## Proteome of mock-infected human Huh7 hepatoma cells [1-540 of 7573]

Huh7 is a human hepatocellular carcinoma line that keeps many liver functions, including secretion of plasma proteins. Here it served as a mock-infected control in a comparison of SARS-CoV-2 susceptibility across cell lines. Whole-cell proteins were labelled with TMTpro tags and analysed by LC-MS/MS.

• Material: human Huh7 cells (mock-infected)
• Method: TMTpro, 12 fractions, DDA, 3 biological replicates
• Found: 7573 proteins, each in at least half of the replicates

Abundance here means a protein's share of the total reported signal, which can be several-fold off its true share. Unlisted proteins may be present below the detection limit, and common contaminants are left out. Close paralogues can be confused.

1. HSPA5 [P11021]	1.2%
2. H4C1 [P62805]	0.91%
3. P4HB [P07237]	0.84%
4. HSPD1 [P10809]	0.83%
5. HSP90B1 [P14625]	0.78%
6. NPM1 [P06748]	0.71%
7. GAPDH [P04406]	0.64%
8. SPTAN1 [Q13813]	0.58%
9. HNRNPU [Q00839]	0.57%
10. FASN [P49327]	0.56%
11. RRBP1 [Q9P2E9]	0.53%
12. NCL [P19338]	0.53%
13. PDIA4 [P13667]	0.51%
14. PDIA3 [P30101]	0.5%
15. PRKDC [P78527]	0.48%
16. CALR [P27797]	0.45%
17. SPTBN1 [Q01082]	0.44%
18. HSPA9 [P38646]	0.43%
19. HSPE1 [P61604]	0.41%
20. HNRNPM [P52272]	0.41%
21. KRT18 [P05783]	0.38%
22. AHNAK [Q09666]	0.38%
23. LRPPRC [P42704]	0.36%
24. HSPA8 [P11142]	0.35%
25. PPIA [P62937]	0.35%
26. ATP5F1A [P25705]	0.32%
27. EEF2 [P13639]	0.31%
28. RPN1 [P04843]	0.31%
29. PARP1 [P09874]	0.3%
30. PKM [P14618]	0.29%
31. CANX [P27824]	0.28%
32. HNRNPA1 [P09651]	0.28%
33. HNRNPA2B1 [P22626]	0.27%
34. PC [P11498]	0.26%
35. ENO1 [P06733]	0.26%
36. PPIB [P23284]	0.26%
37. HYOU1 [Q9Y4L1]	0.26%
38. CKAP4 [Q07065]	0.25%
39. EEF1A1 [P68104]	0.25%
40. ANXA6 [P08133]	0.25%
41. KTN1 [Q86UP2]	0.25%
42. MTTP [P55157]	0.25%
43. DDX21 [Q9NR30]	0.24%
44. ATP2A2 [P16615]	0.24%
45. LMNA [P02545]	0.23%
46. PLEC [Q15149]	0.22%
47. HSP90AB1 [P08238]	0.22%
48. LMNB1 [P20700]	0.22%
49. CPS1 [P31327]	0.22%
50. ALDOA [P04075]	0.22%
51. RPL7 [P18124]	0.22%
52. SFPQ [P23246]	0.21%
53. HSD17B4 [P51659]	0.21%
54. CCT5 [P48643]	0.2%
55. ATP5F1B [P06576]	0.2%
56. PRDX1 [Q06830]	0.2%
57. RPL7A [P62424]	0.2%
58. RPL6 [Q02878]	0.2%
59. HNRNPA3 [P51991]	0.19%
60. PRKCSH [P14314]	0.19%
61. SLC25A3 [Q00325]	0.19%
62. HNRNPL [P14866]	0.19%
63. SHMT2 [P34897]	0.19%
64. HNRNPK [P61978]	0.18%
65. DYNC1H1 [Q14204]	0.18%
66. XRCC5 [P13010]	0.18%
67. RPS3A [P61247]	0.18%
68. ALDH18A1 [P54886]	0.18%
69. FLNA [P21333]	0.18%
70. MKI67 [P46013]	0.18%
71. GANAB [Q14697]	0.18%
72. ACSL4 [O60488]	0.18%
73. MYH9 [P35579]	0.18%
74. DHX9 [Q08211]	0.18%
75. RPS11 [P62280]	0.18%
76. VCP [P55072]	0.17%
77. ANXA2 [P07355]	0.17%
78. MATR3 [P43243]	0.17%
79. RPS13 [P62277]	0.17%
80. FLNB [O75369]	0.17%
81. IGF2BP1 [Q9NZI8]	0.17%
82. ACLY [P53396]	0.17%
83. TOP2A [P11388]	0.17%
84. RPL4 [P36578]	0.17%
85. CCT8 [P50990]	0.17%
86. TPR [P12270]	0.17%
87. HADHA [P40939]	0.16%
88. ALDH1A1 [P00352]	0.16%
89. TUFM [P49411]	0.16%
90. H1-5 [P16401]	0.16%
91. HNRNPC [P07910]	0.16%
92. EPRS1 [P07814]	0.16%
93. TFRC [P02786]	0.16%
94. CLTC [Q00610]	0.16%
95. CCT4 [P50991]	0.16%
96. XRCC6 [P12956]	0.16%
97. EIF4G1 [Q04637]	0.15%
98. RPS2 [P15880]	0.15%
99. RPS16 [P62249]	0.15%
100. NONO [Q15233]	0.15%
101. RPL3 [P39023]	0.15%
102. TPI1 [P60174]	0.15%
103. PHB2 [Q99623]	0.15%
104. CCT2 [P78371]	0.15%
105. IDH1 [O75874]	0.15%
106. TXNDC5 [Q8NBS9]	0.14%
107. TOP1 [P11387]	0.14%
108. GOT2 [P00505]	0.14%
109. EEF1G [P26641]	0.14%
110. ILF3 [Q12906]	0.14%
111. SNRNP200 [O75643]	0.14%
112. RSL1D1 [O76021]	0.14%
113. HNRNPAB [Q99729]	0.14%
114. LRPAP1 [P30533]	0.14%
115. RPS3 [P23396]	0.14%
116. VDAC1 [P21796]	0.14%
117. ACTN4 [O43707]	0.14%
118. ACTC1 [P68032]	0.13%
119. RALY [Q9UKM9]	0.13%
120. MDH2 [P40926]	0.13%
121. HNRNPD [Q14103]	0.13%
122. ACSL3 [O95573]	0.13%
123. CALU [O43852]	0.13%
124. HSP90AA1 [P07900]	0.13%
125. SF3B1 [O75533]	0.13%
126. RPL10A [P62906]	0.13%
127. HSPA4 [P34932]	0.13%
128. KARS1 [Q15046]	0.13%
129. CS [O75390]	0.13%
130. CCT3 [P49368]	0.12%
131. VDAC2 [P45880]	0.12%
132. CCT7 [Q99832]	0.12%
133. TOMM70 [O94826]	0.12%
134. AARS1 [P49588]	0.12%
135. TLN1 [Q9Y490]	0.12%
136. PRPF8 [Q6P2Q9]	0.12%
137. VDAC3 [Q9Y277]	0.12%
138. DDX5 [P17844]	0.12%
139. UGGT1 [Q9NYU2]	0.12%
140. IMMT [Q16891]	0.12%
141. ATP1A1 [P05023]	0.12%
142. AHCY [P23526]	0.12%
143. DHX15 [O43143]	0.11%
144. HNRNPDL [O14979]	0.11%
145. PA2G4 [Q9UQ80]	0.11%
146. ATP5PO [P48047]	0.11%
147. RPS9 [P46781]	0.11%
148. TRIM28 [Q13263]	0.11%
149. PTBP1 [P26599]	0.11%
150. ADAR [P55265]	0.11%
151. CCT6A [P40227]	0.11%
152. BCAP31 [P51572]	0.11%
153. NOLC1 [Q14978]	0.11%
154. RPL5 [P46777]	0.11%
155. DLD [P09622]	0.11%
156. RBMX [P38159]	0.11%
157. SCP2 [P22307]	0.11%
158. RPL12 [P30050]	0.11%
159. OAT [P04181]	0.11%
160. MYH10 [P35580]	0.11%
161. IARS1 [P41252]	0.11%
162. DDX3X [O00571]	0.11%
163. MYO1B [O43795]	0.11%
164. ETFA [P13804]	0.11%
165. ECHS1 [P30084]	0.1%
166. SND1 [Q7KZF4]	0.1%
167. STIP1 [P31948]	0.1%
168. HNRNPR [O43390]	0.1%
169. LRRC59 [Q96AG4]	0.1%
170. IDH2 [P48735]	0.1%
171. PRDX3 [P30048]	0.1%
172. RPL23A [P62750]	0.1%
173. POR [P16435]	0.1%
174. RACK1 [P63244]	0.1%
175. RANBP2 [P49792]	0.099%
176. DDB1 [Q16531]	0.098%
177. RARS1 [P54136]	0.098%
178. RPS7 [P62081]	0.097%
179. TCP1 [P17987]	0.097%
180. EFTUD2 [Q15029]	0.097%
181. ATP5F1C [P36542]	0.097%
182. EIF4A1 [P60842]	0.097%
183. PDIA6 [Q15084]	0.096%
184. YWHAZ [P63104]	0.096%
185. NOP56 [O00567]	0.095%
186. QARS1 [P47897]	0.094%
187. TRAP1 [Q12931]	0.094%
188. FADS2 [O95864]	0.094%
189. RPLP0 [P05388]	0.094%
190. LETM1 [O95202]	0.093%
191. ALDH6A1 [Q02252]	0.092%
192. MYBBP1A [Q9BQG0]	0.092%
193. TCOF1 [Q13428]	0.092%
194. PFN1 [P07737]	0.092%
195. H2AC20 [Q16777]	0.092%
196. PGK1 [P00558]	0.09%
197. SMC1A [Q14683]	0.09%
198. HNRNPA0 [Q13151]	0.09%
199. GPC3 [P51654]	0.09%
200. ACADSB [P45954]	0.09%
201. HDLBP [Q00341]	0.089%
202. DHCR24 [Q15392]	0.089%
203. RBM14 [Q96PK6]	0.088%
204. MYDGF [Q969H8]	0.088%
205. HMGB1 [P09429]	0.088%
206. LONP1 [P36776]	0.088%
207. FN1 [P02751]	0.088%
208. RPN2 [P04844]	0.087%
209. ADH5 [P11766]	0.087%
210. ABCD3 [P28288]	0.087%
211. GPI [P06744]	0.087%
212. EIF3A [Q14152]	0.087%
213. DHX30 [Q7L2E3]	0.086%
214. CAND1 [Q86VP6]	0.086%
215. RPS19 [P39019]	0.085%
216. KPNB1 [Q14974]	0.085%
217. SLC25A5 [P05141]	0.084%
218. COPA [P53621]	0.084%
219. EIF2S3 [P41091]	0.084%
220. CHD4 [Q14839]	0.084%
221. RPL19 [P84098]	0.084%
222. PSMD2 [Q13200]	0.083%
223. DSP [P15924]	0.083%
224. SRSF3 [P84103]	0.083%
225. ITGB1 [P05556]	0.083%
226. MCM4 [P33991]	0.083%
227. HSD17B11 [Q8NBQ5]	0.083%
228. SUPT16H [Q9Y5B9]	0.082%
229. CYP51A1 [Q16850]	0.082%
230. FH [P07954]	0.082%
231. RPS17 [P08708]	0.082%
232. ILF2 [Q12905]	0.081%
233. CSE1L [P55060]	0.081%
234. NUMA1 [Q14980]	0.081%
235. BSG [P35613]	0.081%
236. ESYT1 [Q9BSJ8]	0.08%
237. SF3B3 [Q15393]	0.08%
238. WDR1 [O75083]	0.08%
239. GTF2I [P78347]	0.08%
240. RPL21 [P46778]	0.079%
241. GSTP1 [P09211]	0.079%
242. PSAT1 [Q9Y617]	0.079%
243. P4HA1 [P13674]	0.079%
244. ACAT1 [P24752]	0.079%
245. ALDH2 [P05091]	0.079%
246. LAP3 [P28838]	0.079%
247. SF3B2 [Q13435]	0.078%
248. RAB7A [P51149]	0.078%
249. NQO1 [P15559]	0.078%
250. SMC3 [Q9UQE7]	0.078%
251. PDCD11 [Q14690]	0.078%
252. LDHA [P00338]	0.078%
253. CCAR2 [Q8N163]	0.077%
254. GCN1 [Q92616]	0.077%
255. ZMPSTE24 [O75844]	0.076%
256. LARS1 [Q9P2J5]	0.076%
257. SDHA [P31040]	0.076%
258. IMPDH2 [P12268]	0.076%
259. DDOST [P39656]	0.076%
260. RPLP2 [P05387]	0.076%
261. ETFB [P38117]	0.076%
262. SERPINH1 [P50454]	0.076%
263. ERP29 [P30040]	0.076%
264. CTSD [P07339]	0.075%
265. EIF3B [P55884]	0.075%
266. HMGCS1 [Q01581]	0.075%
267. GLUD1 [P00367]	0.075%
268. UCHL1 [P09936]	0.074%
269. VCL [P18206]	0.074%
270. ECH1 [Q13011]	0.073%
271. LMNB2 [Q03252]	0.073%
272. CALD1 [Q05682]	0.073%
273. CTTN [Q14247]	0.073%
274. VARS1 [P26640]	0.073%
275. PDCD6IP [Q8WUM4]	0.073%
276. RPL24 [P83731]	0.073%
277. PPA1 [Q15181]	0.073%
278. IARS2 [Q9NSE4]	0.072%
279. RPL8 [P62917]	0.072%
280. HSPH1 [Q92598]	0.072%
281. VAPA [Q9P0L0]	0.072%
282. PPA2 [Q9H2U2]	0.072%
283. UPF1 [Q92900]	0.072%
284. MARS1 [P56192]	0.072%
285. EEF1B2 [P24534]	0.072%
286. PRPF19 [Q9UMS4]	0.072%
287. ATP5IF1 [Q9UII2]	0.072%
288. PRDX2 [P32119]	0.071%
289. MAP4 [P27816]	0.071%
290. PGD [P52209]	0.071%
291. ATP1B1 [P05026]	0.071%
292. SF3A1 [Q15459]	0.071%
293. NOP2 [P46087]	0.071%
294. HDGF [P51858]	0.07%
295. RPL13A [P40429]	0.07%
296. NUDC [Q9Y266]	0.07%
297. SLC25A13 [Q9UJS0]	0.07%
298. DDX18 [Q9NVP1]	0.07%
299. TKT [P29401]	0.07%
300. CSDE1 [O75534]	0.07%
301. YWHAE [P62258]	0.069%
302. CALM3 [P0DP25]	0.069%
303. BCLAF1 [Q9NYF8]	0.069%
304. LBR [Q14739]	0.068%
305. EPB41L2 [O43491]	0.068%
306. RPL34 [P49207]	0.068%
307. NUP93 [Q8N1F7]	0.068%
308. ALDH7A1 [P49419]	0.068%
309. MARCKS [P29966]	0.067%
310. RAN [P62826]	0.067%
311. SYNCRIP [O60506]	0.067%
312. DARS1 [P14868]	0.066%
313. RPL35A [P18077]	0.066%
314. RPL15 [P61313]	0.066%
315. PRMT1 [Q99873]	0.066%
316. FBL [P22087]	0.066%
317. NUP205 [Q92621]	0.065%
318. CFL1 [P23528]	0.065%
319. AK4 [P27144]	0.065%
320. MDH1 [P40925]	0.065%
321. PAICS [P22234]	0.065%
322. RPL28 [P46779]	0.065%
323. SERBP1 [Q8NC51]	0.065%
324. DLAT [P10515]	0.064%
325. CBX5 [P45973]	0.064%
326. HNRNPH1 [P31943]	0.064%
327. SSB [P05455]	0.064%
328. RUVBL2 [Q9Y230]	0.064%
329. EIF3C [Q99613]	0.063%
330. UBA1 [P22314]	0.063%
331. COPB1 [P53618]	0.063%
332. TECR [Q9NZ01]	0.063%
333. ACTN1 [P12814]	0.063%
334. DDX17 [Q92841]	0.063%
335. VIL1 [P09327]	0.063%
336. FKBP4 [Q02790]	0.062%
337. PSMA3 [P25788]	0.062%
338. MCM6 [Q14566]	0.062%
339. PSMD1 [Q99460]	0.062%
340. PRDX4 [Q13162]	0.062%
341. GLDC [P23378]	0.061%
342. PDHA1 [P08559]	0.06%
343. CPD [O75976]	0.06%
344. UGDH [O60701]	0.06%
345. AGPS [O00116]	0.06%
346. RPL23 [P62829]	0.06%
347. GDI2 [P50395]	0.06%
348. PHB1 [P35232]	0.06%
349. MCM7 [P33993]	0.059%
350. TFAM [Q00059]	0.059%
351. ACO2 [Q99798]	0.059%
352. NAT10 [Q9H0A0]	0.059%
353. SLC3A2 [P08195]	0.059%
354. TMED9 [Q9BVK6]	0.059%
355. RPL10 [P27635]	0.059%
356. STT3B [Q8TCJ2]	0.059%
357. EBNA1BP2 [Q99848]	0.059%
358. PCNA [P12004]	0.059%
359. UQCRC1 [P31930]	0.059%
360. COPB2 [P35606]	0.058%
361. CAP1 [Q01518]	0.058%
362. RANGAP1 [P46060]	0.058%
363. HADHB [P55084]	0.058%
364. KHSRP [Q92945]	0.058%
365. SNRPD2 [P62316]	0.057%
366. GFM1 [Q96RP9]	0.057%
367. RPS6 [P62753]	0.057%
368. MESD [Q14696]	0.057%
369. RPL11 [P62913]	0.057%
370. CPT2 [P23786]	0.057%
371. AIMP1 [Q12904]	0.057%
372. ATP5PD [O75947]	0.057%
373. PRPF6 [O94906]	0.057%
374. AFG3L2 [Q9Y4W6]	0.057%
375. GRPEL1 [Q9HAV7]	0.056%
376. CAT [P04040]	0.056%
377. HADH [Q16836]	0.056%
378. COX4I1 [P13073]	0.056%
379. ANXA5 [P08758]	0.056%
380. ATIC [P31939]	0.056%
381. CDC5L [Q99459]	0.055%
382. AIFM1 [O95831]	0.055%
383. RPS4X [P62701]	0.055%
384. PSMD11 [O00231]	0.055%
385. SAFB [Q15424]	0.055%
386. MAPK4 [P31152]	0.055%
387. UQCRC2 [P22695]	0.055%
388. MCM5 [P33992]	0.055%
389. LMO7 [Q8WWI1]	0.055%
390. RPL17 [P18621]	0.055%
391. RPL9 [P32969]	0.055%
392. DHCR7 [Q9UBM7]	0.055%
393. DBN1 [Q16643]	0.054%
394. RPS6KA3 [P51812]	0.054%
395. ACIN1 [Q9UKV3]	0.054%
396. RPL37 [P61927]	0.054%
397. SLC25A1 [P53007]	0.054%
398. RPL35 [P42766]	0.054%
399. MCM3 [P25205]	0.054%
400. GLG1 [Q92896]	0.054%
401. TALDO1 [P37837]	0.054%
402. H1-1 [Q02539]	0.053%
403. COL2A1 [P02458]	0.053%
404. RRP12 [Q5JTH9]	0.053%
405. GARS1 [P41250]	0.053%
406. HM13 [Q8TCT9]	0.053%
407. TOP2B [Q02880]	0.052%
408. PLIN2 [Q99541]	0.052%
409. CCDC47 [Q96A33]	0.052%
410. PYCR1 [P32322]	0.052%
411. IQGAP1 [P46940]	0.052%
412. MCM2 [P49736]	0.052%
413. EIF3D [O15371]	0.051%
414. RPL13 [P26373]	0.051%
415. ERLIN2 [O94905]	0.051%
416. ELAVL1 [Q15717]	0.051%
417. HP1BP3 [Q5SSJ5]	0.051%
418. EIF4B [P23588]	0.051%
419. LAMB1 [P07942]	0.051%
420. CORO1C [Q9ULV4]	0.051%
421. ERLIN1 [O75477]	0.051%
422. USP14 [P54578]	0.051%
423. PARK7 [Q99497]	0.051%
424. LMAN2 [Q12907]	0.05%
425. HNRNPUL2 [Q1KMD3]	0.05%
426. RPL14 [P50914]	0.05%
427. EIF4A3 [P38919]	0.05%
428. PRDX6 [P30041]	0.05%
429. APOE [P02649]	0.05%
430. RAB1B [Q9H0U4]	0.049%
431. THOC2 [Q8NI27]	0.049%
432. GOLGB1 [Q14789]	0.049%
433. SRRT [Q9BXP5]	0.049%
434. RPS10 [P46783]	0.049%
435. APMAP [Q9HDC9]	0.049%
436. POLR2A [P24928]	0.049%
437. YARS1 [P54577]	0.049%
438. RDX [P35241]	0.049%
439. KHDRBS1 [Q07666]	0.049%
440. FTSJ3 [Q8IY81]	0.049%
441. TPT1 [P13693]	0.049%
442. RPS20 [P60866]	0.049%
443. SMARCA5 [O60264]	0.048%
444. CTNNA1 [P35221]	0.048%
445. STT3A [P46977]	0.048%
446. IPO5 [O00410]	0.048%
447. G3BP1 [Q13283]	0.048%
448. IDH3A [P50213]	0.048%
449. CKAP5 [Q14008]	0.048%
450. BZW1 [Q7L1Q6]	0.048%
451. STAU1 [O95793]	0.048%
452. LASP1 [Q14847]	0.048%
453. GTPBP4 [Q9BZE4]	0.048%
454. FABP1 [P07148]	0.048%
455. NOC2L [Q9Y3T9]	0.047%
456. NUP210 [Q8TEM1]	0.047%
457. RUVBL1 [Q9Y265]	0.047%
458. ATP5PB [P24539]	0.047%
459. SUCLA2 [Q9P2R7]	0.047%
460. RIF1 [Q5UIP0]	0.047%
461. ACADVL [P49748]	0.047%
462. PSMA1 [P25786]	0.047%
463. EIF3L [Q9Y262]	0.047%
464. NOP58 [Q9Y2X3]	0.047%
465. GPD2 [P43304]	0.047%
466. PSMC2 [P35998]	0.047%
467. HSPB1 [P04792]	0.046%
468. EPHX1 [P07099]	0.046%
469. HEATR1 [Q9H583]	0.046%
470. MACROH2A1 [O75367]	0.046%
471. SEC63 [Q9UGP8]	0.046%
472. PLS3 [P13797]	0.046%
473. SRSF6 [Q13247]	0.046%
474. COPG1 [Q9Y678]	0.046%
475. TMX2 [Q9Y320]	0.046%
476. U2AF2 [P26368]	0.046%
477. SSBP1 [Q04837]	0.046%
478. STRAP [Q9Y3F4]	0.045%
479. NOC3L [Q8WTT2]	0.045%
480. LYAR [Q9NX58]	0.045%
481. PEBP1 [P30086]	0.045%
482. PHGDH [O43175]	0.045%
483. ASPH [Q12797]	0.045%
484. HUWE1 [Q7Z6Z7]	0.045%
485. TOMM40 [O96008]	0.045%
486. PSMC3 [P17980]	0.045%
487. NUP98 [P52948]	0.045%
488. RCC1 [P18754]	0.045%
489. PSPC1 [Q8WXF1]	0.044%
490. CNN3 [Q15417]	0.044%
491. PDHB [P11177]	0.044%
492. PSMA7 [O14818]	0.044%
493. DNAJA1 [P31689]	0.044%
494. ACAA2 [P42765]	0.044%
495. SRP14 [P37108]	0.044%
496. ARCN1 [P48444]	0.044%
497. CUL2 [Q13617]	0.044%
498. RPS15A [P62244]	0.044%
499. TJP2 [Q9UDY2]	0.044%
500. RPL27 [P61353]	0.044%
501. EIF2S1 [P05198]	0.044%
502. PSMA2 [P25787]	0.043%
503. LMAN1 [P49257]	0.043%
504. PITRM1 [Q5JRX3]	0.043%
505. FLNC [Q14315]	0.043%
506. ALDH4A1 [P30038]	0.043%
507. HCFC1 [P51610]	0.043%
508. DLST [P36957]	0.043%
509. GART [P22102]	0.043%
510. PTMA [P06454]	0.043%
511. UBAP2L [Q14157]	0.043%
512. CYCS [P99999]	0.043%
513. EIF3I [Q13347]	0.043%
514. EIF5A [P63241]	0.043%
515. TMEM109 [Q9BVC6]	0.043%
516. FARSB [Q9NSD9]	0.043%
517. SPCS2 [Q15005]	0.043%
518. EEA1 [Q15075]	0.043%
519. MTHFD1 [P11586]	0.043%
520. PGAM5 [Q96HS1]	0.042%
521. NASP [P49321]	0.042%
522. MLEC [Q14165]	0.042%
523. PSMC1 [P62191]	0.042%
524. MDC1 [Q14676]	0.042%
525. CACYBP [Q9HB71]	0.042%
526. EIF3G [O75821]	0.042%
527. RPL18 [Q07020]	0.042%
528. UQCRB [P14927]	0.042%
529. PDLIM5 [Q96HC4]	0.042%
530. RPS18 [P62269]	0.042%
531. CYB5R3 [P00387]	0.042%
532. PSMD13 [Q9UNM6]	0.042%
533. UTP20 [O75691]	0.042%
534. ACTR2 [P61160]	0.042%
535. NUP155 [O75694]	0.042%
536. SAFB2 [Q14151]	0.042%
537. RBM25 [P49756]	0.042%
538. SEC31A [O94979]	0.042%
539. PCYOX1 [Q9UHG3]	0.041%
540. KIF5B [P33176]	0.041%

Endoplasmic reticulum chaperones and folding enzymes (BiP, protein disulfide-isomerases, endoplasmin, calreticulin, calnexin) rank unusually high, which fits the heavy secretory load of a hepatoma line. Hepatic proteins such as microsomal triglyceride transfer protein, carbamoyl-phosphate synthase 1 and pyruvate carboxylase are also among the most abundant. The study describes the three replicates per group as technical replicates of the LC-MS/MS assay.